# RPS17 (Uncharacterized protein), Cavia porcellus

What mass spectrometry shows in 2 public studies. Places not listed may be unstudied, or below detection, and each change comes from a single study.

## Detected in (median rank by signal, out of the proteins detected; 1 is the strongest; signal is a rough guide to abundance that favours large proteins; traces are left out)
• sclera	no. 1300 of 6100 (1 study)
• choroid	no. 1800 of 6700 (1 study)
• retina	no. 2100 of 6600 (1 study)

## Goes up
• left ventricle free wall of guinea pig hearts | aortic constriction plus isoproterenol heart failure vs sham control | 1.3-fold (n=4)